Title: LACTB2 – Endoribonuclease LACTB2, Macaca mulatta

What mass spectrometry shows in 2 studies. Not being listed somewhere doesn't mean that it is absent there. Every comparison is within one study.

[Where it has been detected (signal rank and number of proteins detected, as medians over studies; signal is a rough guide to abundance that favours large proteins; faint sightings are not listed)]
• kidney | #840 of 5900 (1 study)
• liver | #950 of 4900 (1 study)
• adrenal gland | #1200 of 7100 (1 study)
• pancreas | #1300 of 5300 (1 study)
• seminal plasma | #1100 of 1600 (1 study)
• duodenum | #2400 of 5900 (1 study)
• skin of back | #2300 of 5300 (1 study)
• heart | #1800 of 3300 (1 study)
• hippocampus | #3000 of 5800 (1 study)
• thymus | #3300 of 6800 (1 study)
• stomach | #3400 of 6600 (1 study)
• hypothalamus | #3400 of 6100 (1 study)
• cecum | #3500 of 6500 (1 study)
• lung | #3500 of 6200 (1 study)
• aortic arch | #3200 of 4800 (1 study)
• ileocecum | #3400 of 5300 (1 study)
• fallopian tube | #4100 of 6400 (1 study)
• spleen | #4300 of 6400 (1 study)
• supramarginal gyrus | #4300 of 6200 (1 study)
• pituitary gland | #5000 of 7200 (1 study)